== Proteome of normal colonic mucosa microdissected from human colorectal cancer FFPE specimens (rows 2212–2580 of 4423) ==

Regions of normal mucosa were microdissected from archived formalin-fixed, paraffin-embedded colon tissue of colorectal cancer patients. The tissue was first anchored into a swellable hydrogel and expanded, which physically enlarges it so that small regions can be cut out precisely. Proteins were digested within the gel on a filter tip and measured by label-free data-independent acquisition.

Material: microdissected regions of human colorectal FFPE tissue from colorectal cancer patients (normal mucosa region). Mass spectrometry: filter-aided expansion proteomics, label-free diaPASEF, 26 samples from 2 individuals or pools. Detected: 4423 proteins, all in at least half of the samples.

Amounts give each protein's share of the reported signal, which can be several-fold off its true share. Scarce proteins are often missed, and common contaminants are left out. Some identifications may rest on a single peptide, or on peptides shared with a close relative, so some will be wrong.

Rank	Gene	Protein	Share (ppm)	Found in
2212	NENF	Neudesin	83	24/26
2213	NID2	Nidogen-2	83	26/26
2214	PIN1	Peptidyl-prolyl cis-trans isomerase NIMA-interacting 1	83	20/26
2215	CCDC47	PAT complex subunit CCDC47	83	26/26
2216	GSTK1	Glutathione S-transferase kappa 1	83	26/26
2217	BNIP1	Vesicle transport protein SEC20	83	25/26
2218	CSNK2A2	Casein kinase II subunit alpha'	83	17/26
2219	SNTB2	Beta-2-syntrophin	83	26/26
2220	TPD52L2	Tumor protein D54	83	26/26
2221	DDX24	ATP-dependent RNA helicase DDX24	83	25/26
2222	USP14	Ubiquitin carboxyl-terminal hydrolase 14	83	26/26
2223	SDR39U1	Epimerase family protein SDR39U1	83	23/26
2224	ARSL	Arylsulfatase L	83	22/26
2225	MUC1	Mucin-1	83	17/26
2226	SNAP23	Synaptosomal-associated protein 23	83	23/26
2227	ME1	NADP-dependent malic enzyme	83	25/26
2228	MARCKS	Myristoylated alanine-rich C-kinase substrate	83	25/26
2229	PPP1CC	Serine/threonine-protein phosphatase PP1-gamma catalytic subunit	83	26/26
2230	IQSEC1	IQ motif and SEC7 domain-containing protein 1	82	26/26
2231	GDI1	Rab GDP dissociation inhibitor alpha	82	26/26
2232	GMPS	GMP synthase [glutamine-hydrolyzing]	82	26/26
2233	FDPS	Farnesyl pyrophosphate synthase	82	26/26
2234	RPRD1B	Regulation of nuclear pre-mRNA domain-containing protein 1B	82	26/26
2235	ARFGAP1	ADP-ribosylation factor GTPase-activating protein 1	82	26/26
2236	ZDHHC20	Palmitoyltransferase ZDHHC20	82	26/26
2237	DNAJC2	DnaJ homolog subfamily C member 2	82	25/26
2238	MECP2	Methyl-CpG-binding protein 2	82	26/26
2239	NIBAN1	Protein Niban 1	82	25/26
2240	MTG1	Mitochondrial ribosome-associated GTPase 1	82	23/26
2241	TLN2	Talin-2	82	26/26
2242	ELP3	Elongator complex protein 3	82	26/26
2243	GNB2	Guanine nucleotide-binding protein G(I)/G(S)/G(T) subunit beta-2	82	26/26
2244	FBLN5	Fibulin-5	82	25/26
2245	TOR1B	Torsin-1B	82	26/26
2246	HSPA14	Heat shock 70 kDa protein 14	82	26/26
2247	POLR1C	DNA-directed RNA polymerases I and III subunit RPAC1	82	25/26
2248	GOLGA3	Golgin subfamily A member 3	82	26/26
2249	DDX27	Probable ATP-dependent RNA helicase DDX27	82	26/26
2250	OPLAH	5-oxoprolinase	81	25/26
2251	ITGAV	Integrin alpha-V	81	26/26
2252	MRPL11	Large ribosomal subunit protein uL11m	81	24/26
2253	SCRN1	Secernin-1	81	25/26
2254	HTT	Huntingtin	81	26/26
2255	C2CD5	C2 domain-containing protein 5	81	26/26
2256	MFSD4A	Major facilitator superfamily domain-containing protein 4A	81	24/26
2257	TRMT1L	tRNA (guanine(27)-N(2))-dimethyltransferase	81	26/26
2258	TRNT1	CCA tRNA nucleotidyltransferase 1, mitochondrial	81	17/26
2259	PPOX	Protoporphyrinogen oxidase	81	24/26
2260	RAB35	Ras-related protein Rab-35	81	20/26
2261	NUP98	Nuclear pore complex protein Nup98-Nup96	81	26/26
2262	RANBP2	E3 SUMO-protein ligase RanBP2	81	26/26
2263	PLVAP	Plasmalemma vesicle-associated protein	81	22/26
2264	USP47	Ubiquitin carboxyl-terminal hydrolase 47	81	26/26
2265	EXOSC10	Exosome complex component 10	81	25/26
2266	SPOUT1	28S rRNA (uridine-N(3))-methyltransferase	80	24/26
2267	FLAD1	FAD synthase	80	23/26
2268	PLRG1	Pleiotropic regulator 1	80	24/26
2269	ECI2	Enoyl-CoA delta isomerase 2	80	25/26
2270	PRP4K	Serine/threonine-protein kinase PRP4 homolog	80	23/26
2271	MYCBP	c-Myc-binding protein	80	26/26
2272	CSDE1	Cold shock domain-containing protein E1	80	26/26
2273	LRPAP1	Alpha-2-macroglobulin receptor-associated protein	80	26/26
2274	STARD5	StAR-related lipid transfer protein 5	80	21/26
2275	KLC1	Kinesin light chain 1	80	26/26
2276	CALB2	Calretinin	80	25/26
2277	WBP11	WW domain-binding protein 11	80	21/26
2278	NUP160	Nuclear pore complex protein Nup160	80	26/26
2279	PRCP	Lysosomal Pro-X carboxypeptidase	80	24/26
2280	MAT2B	Methionine adenosyltransferase 2 subunit beta	80	25/26
2281	NDUFV2	NADH dehydrogenase [ubiquinone] flavoprotein 2, mitochondrial	80	25/26
2282	GRIPAP1	GRIP1-associated protein 1	80	26/26
2283	UGT2B17	UDP-glucuronosyltransferase 2B17	80	22/26
2284	PPP1R21	Protein phosphatase 1 regulatory subunit 21	79	25/26
2285	DENND10	DENN domain-containing protein 10	79	26/26
2286	C2orf72	Uncharacterized protein C2orf72	79	24/26
2287	LIMS1	LIM and senescent cell antigen-like-containing domain protein 1	79	26/26
2288	AKAP9	A-kinase anchor protein 9	79	26/26
2289	TMX2	Thioredoxin-related transmembrane protein 2	79	25/26
2290	UBL4A	Ubiquitin-like protein 4A	79	26/26
2291	TMEM230	Transmembrane protein 230	79	21/26
2292	HK3	Hexokinase-3	79	26/26
2293	COG6	Conserved oligomeric Golgi complex subunit 6	79	25/26
2294	UBA5	Ubiquitin-like modifier-activating enzyme 5	79	26/26
2295	SLTM	SAFB-like transcription modulator	79	22/26
2296	YTHDF3	YTH domain-containing family protein 3	79	26/26
2297	MICAL1	[F-actin]-monooxygenase MICAL1	79	26/26
2298	MRE11	Double-strand break repair protein MRE11	79	26/26
2299	CDC42BPB	Serine/threonine-protein kinase MRCK beta	79	26/26
2300	PSMG2	Proteasome assembly chaperone 2	79	26/26
2301	PHLDB1	Pleckstrin homology-like domain family B member 1	79	25/26
2302	ESRP2	Epithelial splicing regulatory protein 2	79	23/26
2303	ACAD8	Isobutyryl-CoA dehydrogenase, mitochondrial	78	25/26
2304	CARM1	Histone-arginine methyltransferase CARM1	78	26/26
2305	TMPRSS9	Transmembrane protease serine 9	78	22/26
2306	TRIM22	E3 ubiquitin-protein ligase TRIM22	78	21/26
2307	VPS26C	Vacuolar protein sorting-associated protein 26C	78	18/26
2308	P0DOX3	Immunoglobulin delta heavy chain	78	25/26
2309	RPA1	Replication protein A 70 kDa DNA-binding subunit	78	26/26
2310	OPTN	Optineurin	78	26/26
2311	MAP1S	Microtubule-associated protein 1S	78	24/26
2312	PSMB5	Proteasome subunit beta type-5	78	26/26
2313	RPS24	Small ribosomal subunit protein eS24	78	26/26
2314	POGLUT3	Protein O-glucosyltransferase 3	78	22/26
2315	ARPC5L	Actin-related protein 2/3 complex subunit 5-like protein	78	22/26
2316	CISD1	CDGSH iron-sulfur domain-containing protein 1	78	25/26
2317	HNRNPDL	Heterogeneous nuclear ribonucleoprotein D-like	78	24/26
2318	GALNT4	Polypeptide N-acetylgalactosaminyltransferase 4	78	23/26
2319	ENY2	Transcription and mRNA export factor ENY2	78	25/26
2320	ACTR10	Actin-related protein 10	78	24/26
2321	KIF2A	Kinesin-like protein KIF2A	78	21/26
2322	CIBAR2	CBY1-interacting BAR domain-containing protein 2	78	17/26
2323	LGALS2	Galectin-2	78	23/26
2324	GHDC	GH3 domain-containing protein	78	24/26
2325	PDS5B	Sister chromatid cohesion protein PDS5 homolog B	78	26/26
2326	ADGRE5	Adhesion G protein-coupled receptor E5	78	22/26
2327	HTATSF1	17S U2 SnRNP complex component HTATSF1	78	23/26
2328	COPS6	COP9 signalosome complex subunit 6	77	24/26
2329	DLG1	Disks large homolog 1	77	25/26
2330	AP3D1	AP-3 complex subunit delta-1	77	26/26
2331	CUL5	Cullin-5	77	26/26
2332	GALNT5	Polypeptide N-acetylgalactosaminyltransferase 5	77	23/26
2333	NT5DC3	5'-nucleotidase domain-containing protein 3	77	25/26
2334	NUP153	Nuclear pore complex protein Nup153	77	26/26
2335	HNRNPUL1	Heterogeneous nuclear ribonucleoprotein U-like protein 1	77	25/26
2336	FN3KRP	Ketosamine-3-kinase	77	21/26
2337	NUP210	Nuclear pore membrane glycoprotein 210	77	26/26
2338	TMSB4X	Thymosin beta-4	77	25/26
2339	FKBP8	Peptidyl-prolyl cis-trans isomerase FKBP8	77	24/26
2340	CHUK	Inhibitor of nuclear factor kappa-B kinase subunit alpha	77	17/26
2341	MRPL12	Large ribosomal subunit protein bL12m	77	26/26
2342	NRM	Nurim	77	26/26
2343	B4GALT4	Beta-1,4-galactosyltransferase 4	77	23/26
2344	RDX	Radixin	77	25/26
2345	CYP51A1	Lanosterol 14-alpha demethylase	76	25/26
2346	CES1	Liver carboxylesterase 1	76	18/26
2347	NIPSNAP3A	Protein NipSnap homolog 3A	76	21/26
2348	TEP1	Telomerase protein component 1	76	26/26
2349	PI4KA	Phosphatidylinositol 4-kinase alpha	76	25/26
2350	RNF214	RING finger protein 214	76	26/26
2351	COMMD2	COMM domain-containing protein 2	76	24/26
2352	FAM3D	Protein FAM3D	76	25/26
2353	SLC2A3	Solute carrier family 2, facilitated glucose transporter member 3	76	21/26
2354	RAD54L	DNA repair and recombination protein RAD54-like	76	13/26
2355	SYK	Tyrosine-protein kinase SYK	76	26/26
2356	NDUFS3	NADH dehydrogenase [ubiquinone] iron-sulfur protein 3, mitochondrial	76	25/26
2357	STRIP1	Striatin-interacting protein 1	76	26/26
2358	CARS1	Cysteine--tRNA ligase, cytoplasmic	76	26/26
2359	ITGA5	Integrin alpha-5	76	25/26
2360	UBE2O	(E3-independent) E2 ubiquitin-conjugating enzyme	76	26/26
2361	SLC4A1	Band 3 anion transport protein	76	21/26
2362	NUP35	Nucleoporin NUP35	76	26/26
2363	PDLIM7	PDZ and LIM domain protein 7	76	26/26
2364	LANCL2	LanC-like protein 2	76	23/26
2365	SNX17	Sorting nexin-17	76	26/26
2366	RTRAF	RNA transcription, translation and transport factor protein	76	26/26
2367	CALML4	Calmodulin-like protein 4	76	24/26
2368	SNX5	Sorting nexin-5	76	26/26
2369	TACC2	Transforming acidic coiled-coil-containing protein 2	76	25/26
2370	H2AC6	Histone H2A type 1-C	76	25/26
2371	DDX54	ATP-dependent RNA helicase DDX54	76	24/26
2372	CDC42EP1	Cdc42 effector protein 1	76	21/26
2373	TNIP1	TNFAIP3-interacting protein 1	75	23/26
2374	GLG1	Golgi apparatus protein 1	75	26/26
2375	ABR	Active breakpoint cluster region-related protein	75	26/26
2376	MESD	LRP chaperone MESD	75	23/26
2377	DAP3	Small ribosomal subunit protein mS29	75	24/26
2378	MRPL44	Large ribosomal subunit protein mL44	75	25/26
2379	RDH13	Retinol dehydrogenase 13	75	23/26
2380	FBXW7	F-box/WD repeat-containing protein 7	75	21/26
2381	RAB8A	Ras-related protein Rab-8A	75	26/26
2382	NCKAP1L	Nck-associated protein 1-like	75	26/26
2383	ATP2C1	Calcium-transporting ATPase type 2C member 1	75	26/26
2384	CBR3	Carbonyl reductase [NADPH] 3	75	19/26
2385	WDR5	WD repeat-containing protein 5	75	22/26
2386	H6PD	GDH/6PGL endoplasmic bifunctional protein	75	25/26
2387	PECAM1	Platelet endothelial cell adhesion molecule	75	20/26
2388	DDRGK1	DDRGK domain-containing protein 1	75	25/26
2389	SKIC2	Superkiller complex protein 2	75	26/26
2390	PLLP	Plasmolipin	75	23/26
2391	PPP4C	Serine/threonine-protein phosphatase 4 catalytic subunit	75	25/26
2392	RAB3A	Ras-related protein Rab-3A	75	21/26
2393	DNPEP	Aspartyl aminopeptidase	75	26/26
2394	KDM1A	Lysine-specific histone demethylase 1A	75	24/26
2395	ARFGAP3	ADP-ribosylation factor GTPase-activating protein 3	74	26/26
2396	NUP88	Nuclear pore complex protein Nup88	74	25/26
2397	MOV10	Helicase MOV-10	74	26/26
2398	DNMT1	DNA (cytosine-5)-methyltransferase 1	74	25/26
2399	NT5C2	Cytosolic purine 5'-nucleotidase	74	26/26
2400	CTPS2	CTP synthase 2	74	23/26
2401	GNG12	Guanine nucleotide-binding protein G(I)/G(S)/G(O) subunit gamma-12	74	19/26
2402	COL12A1	Collagen alpha-1(XII) chain	74	21/26
2403	NDUFS7	NADH dehydrogenase [ubiquinone] iron-sulfur protein 7, mitochondrial	74	25/26
2404	P2RX4	P2X purinoceptor 4	74	25/26
2405	DHX30	ATP-dependent RNA helicase DHX30	74	26/26
2406	EIF3K	Eukaryotic translation initiation factor 3 subunit K	74	21/26
2407	ATP1B3	Sodium/potassium-transporting ATPase subunit beta-3	74	24/26
2408	NINJ1	Ninjurin-1	74	19/26
2409	CLDN3	Claudin-3	74	25/26
2410	IMPA1	Inositol monophosphatase 1	74	26/26
2411	TNXB	Tenascin-X	74	24/26
2412	SMARCD2	SWI/SNF-related matrix-associated actin-dependent regulator of chromatin subfamily D member 2	74	19/26
2413	IGLV4-69	Immunoglobulin lambda variable 4-69	74	15/26
2414	MAN2C1	Alpha-mannosidase 2C1	74	23/26
2415	STUB1	E3 ubiquitin-protein ligase CHIP	74	24/26
2416	CDC73	Parafibromin	74	26/26
2417	FASTKD5	FAST kinase domain-containing protein 5, mitochondrial	74	23/26
2418	RMDN1	Regulator of microtubule dynamics protein 1	74	25/26
2419	WDR11	WD repeat-containing protein 11	74	26/26
2420	PLCD1	1-phosphatidylinositol 4,5-bisphosphate phosphodiesterase delta-1	74	25/26
2421	MYL12A	Myosin regulatory light chain 12A	73	25/26
2422	CCZ1B	Vacuolar fusion protein CCZ1 homolog B	73	19/26
2423	SCFD2	Sec1 family domain-containing protein 2	73	20/26
2424	TUBGCP2	Gamma-tubulin complex component 2	73	25/26
2425	RNF113A	E3 ubiquitin-protein ligase RNF113A	73	20/26
2426	BROX	BRO1 domain-containing protein BROX	73	26/26
2427	ASRGL1	Isoaspartyl peptidase/L-asparaginase	73	25/26
2428	CUL4B	Cullin-4B	73	26/26
2429	IMPA2	Inositol monophosphatase 2	73	25/26
2430	TJP2	Tight junction protein 2	73	26/26
2431	ST14	Suppressor of tumorigenicity 14 protein	73	17/26
2432	LOX	Protein-lysine 6-oxidase	73	21/26
2433	G3BP1	Ras GTPase-activating protein-binding protein 1	73	23/26
2434	SRPRB	Signal recognition particle receptor subunit beta	73	25/26
2435	TAPT1	Transmembrane anterior posterior transformation protein 1 homolog	73	23/26
2436	IGLV1-47	Immunoglobulin lambda variable 1-47	73	26/26
2437	TMEM126A	Transmembrane protein 126A	73	24/26
2438	ATL3	Atlastin-3	73	25/26
2439	ATP6V1D	V-type proton ATPase subunit D	73	25/26
2440	OGT	UDP-N-acetylglucosamine--peptide N-acetylglucosaminyltransferase 110 kDa subunit	73	25/26
2441	VPS8	Vacuolar protein sorting-associated protein 8 homolog	73	26/26
2442	SSH3	Protein phosphatase Slingshot homolog 3	73	21/26
2443	CEBPZ	CCAAT/enhancer-binding protein zeta	73	18/26
2444	PPAT	Amidophosphoribosyltransferase	73	25/26
2445	NHLRC2	NHL repeat-containing protein 2	73	22/26
2446	SUPT6H	Transcription elongation factor SPT6	72	24/26
2447	APCS	Serum amyloid P-component	72	26/26
2448	TUBB6	Tubulin beta-6 chain	72	26/26
2449	HPF1	Histone PARylation factor 1	72	22/26
2450	ALDH1L2	Mitochondrial 10-formyltetrahydrofolate dehydrogenase	72	26/26
2451	FKBP5	Peptidyl-prolyl cis-trans isomerase FKBP5	72	26/26
2452	HDGFL2	Hepatoma-derived growth factor-related protein 2	72	26/26
2453	RBBP4	Histone-binding protein RBBP4	72	25/26
2454	DIP2B	Disco-interacting protein 2 homolog B	72	26/26
2455	NDUFB9	NADH dehydrogenase [ubiquinone] 1 beta subcomplex subunit 9	72	26/26
2456	SMPD3	Sphingomyelin phosphodiesterase 3	72	25/26
2457	GAPVD1	GTPase-activating protein and VPS9 domain-containing protein 1	72	25/26
2458	TOMM40	Mitochondrial import receptor subunit TOM40 homolog	72	26/26
2459	PRPS1	Ribose-phosphate pyrophosphokinase 1	72	23/26
2460	CLCN3	H(+)/Cl(-) exchange transporter 3	72	24/26
2461	FBN2	Fibrillin-2	72	21/26
2462	GAA	Lysosomal alpha-glucosidase	72	26/26
2463	RPS29	Small ribosomal subunit protein uS14	72	24/26
2464	HDAC6	Protein deacetylase HDAC6	72	24/26
2465	MBOAT1	Membrane-bound glycerophospholipid O-acyltransferase 1	72	24/26
2466	MYG1	MYG1 exonuclease	72	26/26
2467	IGHV4-28	Immunoglobulin heavy variable 4-28	72	21/26
2468	SAE1	SUMO-activating enzyme subunit 1	72	26/26
2469	COPS2	COP9 signalosome complex subunit 2	72	26/26
2470	CD2BP2	CD2 antigen cytoplasmic tail-binding protein 2	72	21/26
2471	EIF2D	Eukaryotic translation initiation factor 2D	72	25/26
2472	SCAMP2	Secretory carrier-associated membrane protein 2	72	26/26
2473	AGL	Glycogen debranching enzyme	72	26/26
2474	CSTB	Cystatin-B	72	26/26
2475	GRK2	Beta-adrenergic receptor kinase 1	72	26/26
2476	ABCB10	ATP-binding cassette sub-family B member 10, mitochondrial	72	26/26
2477	AKR1B10	Aldo-keto reductase family 1 member B10	72	22/26
2478	PAIP1	Polyadenylate-binding protein-interacting protein 1	71	26/26
2479	VAMP3	Vesicle-associated membrane protein 3	71	24/26
2480	IK	Protein Red	71	24/26
2481	SLK	STE20-like serine/threonine-protein kinase	71	26/26
2482	ABLIM1	Actin-binding LIM protein 1	71	26/26
2483	ARHGEF7	Rho guanine nucleotide exchange factor 7	71	23/26
2484	STX7	Syntaxin-7	71	26/26
2485	CMA1	Chymase	71	18/26
2486	ARHGAP26	Rho GTPase-activating protein 26	71	23/26
2487	BASP1	Brain acid soluble protein 1	71	26/26
2488	VTI1B	Vesicle transport through interaction with t-SNAREs homolog 1B	71	26/26
2489	LDB3	LIM domain-binding protein 3	71	23/26
2490	PPP2CA	Serine/threonine-protein phosphatase 2A catalytic subunit alpha isoform	71	16/26
2491	MRPS22	Small ribosomal subunit protein mS22	71	26/26
2492	CDC23	Cell division cycle protein 23 homolog	71	21/26
2493	GTF3C2	General transcription factor 3C polypeptide 2	71	20/26
2494	PRKD2	Serine/threonine-protein kinase D2	71	26/26
2495	DCTPP1	dCTP pyrophosphatase 1	71	19/26
2496	GNL1	Guanine nucleotide-binding protein-like 1	71	26/26
2497	SETD3	Actin-histidine N-methyltransferase	71	20/26
2498	GALK2	N-acetylgalactosamine kinase	71	26/26
2499	DNAJC9	DnaJ homolog subfamily C member 9	71	26/26
2500	WASHC4	WASH complex subunit 4	71	24/26
2501	IGFBP2	Insulin-like growth factor-binding protein 2	70	18/26
2502	COPE	Coatomer subunit epsilon	70	26/26
2503	REXO2	Oligoribonuclease, mitochondrial	70	24/26
2504	ARHGAP4	Rho GTPase-activating protein 4	70	26/26
2505	LDHD	Probable D-lactate dehydrogenase, mitochondrial	70	25/26
2506	ATM	Serine-protein kinase ATM	70	24/26
2507	JPT1	Jupiter microtubule associated homolog 1	70	23/26
2508	TUBGCP3	Gamma-tubulin complex component 3	70	17/26
2509	ACY1	Aminoacylase-1	70	25/26
2510	KDM3B	Lysine-specific demethylase 3B	70	18/26
2511	PUDP	Pseudouridine-5'-phosphatase	70	19/26
2512	SON	Protein SON	70	26/26
2513	SRSF9	Serine/arginine-rich splicing factor 9	70	22/26
2514	RO60	RNA-binding protein RO60	70	26/26
2515	SMARCC1	SWI/SNF complex subunit SMARCC1	70	21/26
2516	PPA2	Inorganic pyrophosphatase 2, mitochondrial	70	24/26
2517	EXOC5	Exocyst complex component 5	70	26/26
2518	ABCA8	ABC-type organic anion transporter ABCA8	70	21/26
2519	IGHV3-35	Probable non-functional immunoglobulin heavy variable 3-35	70	25/26
2520	PIGT	GPI-anchor transamidase component PIGT	70	26/26
2521	XPNPEP3	Xaa-Pro aminopeptidase 3	70	23/26
2522	TJP3	Tight junction protein ZO-3	70	23/26
2523	TRUB1	Pseudouridylate synthase TRUB1	70	26/26
2524	ENTPD5	Nucleoside diphosphate phosphatase ENTPD5	70	26/26
2525	POLR3A	DNA-directed RNA polymerase III subunit RPC1	70	26/26
2526	PLA2G4A	Cytosolic phospholipase A2	70	13/26
2527	UBLCP1	Ubiquitin-like domain-containing CTD phosphatase 1	70	25/26
2528	ASAH1	Acid ceramidase	70	23/26
2529	STAU1	Double-stranded RNA-binding protein Staufen homolog 1	70	26/26
2530	TJP1	Tight junction protein 1	70	24/26
2531	NFKBIA	NF-kappa-B inhibitor alpha	70	20/26
2532	PSMD10	26S proteasome non-ATPase regulatory subunit 10	70	25/26
2533	NFKB2	Nuclear factor NF-kappa-B p100 subunit	70	26/26
2534	DOCK10	Dedicator of cytokinesis protein 10	69	21/26
2535	RAP2B	Ras-related protein Rap-2b	69	16/26
2536	UBA3	NEDD8-activating enzyme E1 catalytic subunit	69	23/26
2537	RDH14	Retinol dehydrogenase 14	69	26/26
2538	ESRP1	Epithelial splicing regulatory protein 1	69	26/26
2539	COX20	Cytochrome c oxidase assembly protein COX20, mitochondrial	69	25/26
2540	TM9SF1	Transmembrane 9 superfamily member 1	69	24/26
2541	ALG2	Alpha-1,3/1,6-mannosyltransferase ALG2	69	21/26
2542	RBM25	RNA-binding protein 25	69	26/26
2543	DPAGT1	UDP-N-acetylglucosamine--dolichyl-phosphate N-acetylglucosaminephosphotransferase	69	16/26
2544	TTC4	Tetratricopeptide repeat protein 4	69	22/26
2545	EXOC8	Exocyst complex component 8	69	26/26
2546	NOP2	28S rRNA (cytosine(4447)-C(5))-methyltransferase	69	26/26
2547	TUBG1	Tubulin gamma-1 chain	69	26/26
2548	BORCS6	BLOC-1-related complex subunit 6	69	21/26
2549	MRPS9	Small ribosomal subunit protein uS9m	69	25/26
2550	MXRA5	Matrix-remodeling-associated protein 5	69	23/26
2551	YIPF5	Protein YIPF5	69	26/26
2552	NIPBL	Nipped-B-like protein	69	23/26
2553	EXOC3	Exocyst complex component 3	69	22/26
2554	CIAO3	Cytosolic iron-sulfur assembly component 3	69	26/26
2555	TAP1	Antigen peptide transporter 1	69	25/26
2556	EIF1AX	Eukaryotic translation initiation factor 1A, X-chromosomal	69	26/26
2557	BRD2	Bromodomain-containing protein 2	69	25/26
2558	LSM6	U6 snRNA-associated Sm-like protein LSm6	69	26/26
2559	TPPP3	Tubulin polymerization-promoting protein family member 3	69	26/26
2560	PEX11B	Peroxisomal membrane protein 11B	69	25/26
2561	MIEF1	Mitochondrial dynamics protein MIEF1	68	20/26
2562	TRIM16	Tripartite motif-containing protein 16	68	18/26
2563	MICALL2	MICAL-like protein 2	68	22/26
2564	CRYBG1	Beta/gamma crystallin domain-containing protein 1	68	25/26
2565	SMARCE1	SWI/SNF-related matrix-associated actin-dependent regulator of chromatin subfamily E member 1	68	22/26
2566	IRF9	Interferon regulatory factor 9	68	20/26
2567	PGP	Glycerol-3-phosphate phosphatase	68	25/26
2568	SCO1	Protein SCO1 homolog, mitochondrial	68	20/26
2569	HERC4	Probable E3 ubiquitin-protein ligase HERC4	68	24/26
2570	C11orf54	Ester hydrolase C11orf54	68	24/26
2571	SUPT16H	FACT complex subunit SPT16	68	26/26
2572	JPT2	Jupiter microtubule associated homolog 2	68	26/26
2573	FMOD	Fibromodulin	68	24/26
2574	TBCD	Tubulin-specific chaperone D	68	25/26
2575	NRF1	Nuclear respiratory factor 1	68	19/26
2576	GTPBP4	GTP-binding protein 4	68	23/26
2577	CDV3	Protein CDV3 homolog	68	23/26
2578	PRKCA	Protein kinase C alpha type	68	22/26
2579	CANT1	Soluble calcium-activated nucleotidase 1	67	23/26
2580	OCLN	Occludin	67	24/26